# Rattus norvegicus Tmem177 (Transmembrane protein 177)

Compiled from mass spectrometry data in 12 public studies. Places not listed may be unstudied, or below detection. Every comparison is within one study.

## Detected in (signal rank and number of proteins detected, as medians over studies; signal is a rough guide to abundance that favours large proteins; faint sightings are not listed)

- heart | #2500 of 5500 (4 studies, 2200 to 3000)
- heart left ventricle | #2200 of 3600 (2 studies, 2100 to 2400)
- frontal cortex | #3600 of 6700 (1 study)
- right ventricle | #3500 of 5300 (1 study)
- left ventricle | #3600 of 5400 (1 study)
- kidney tubules | #4000 of 5900 (1 study)
- INS-1E cells | #5600 of 10000 (1 study)

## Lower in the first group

- membrane-enriched fraction of rat L6 myoblast cell line differentiated into myotubes; 3 days of differentiation vs undifferentiated myoblasts: 1.3-fold (n=3)
- membrane-enriched fraction of rat L6 myoblast cell line differentiated into myotubes; 7-day myotubes vs undifferentiated myoblasts: 1.3-fold (n=3)
- neonatal rat ventricular myocytes in culture; Tbx18 transduction vs GFP transduction: 1.3-fold (n=5)

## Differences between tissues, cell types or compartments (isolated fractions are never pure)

- heart tissue of rats; right atrium vs right ventricle: 3.1-fold lower (n=3)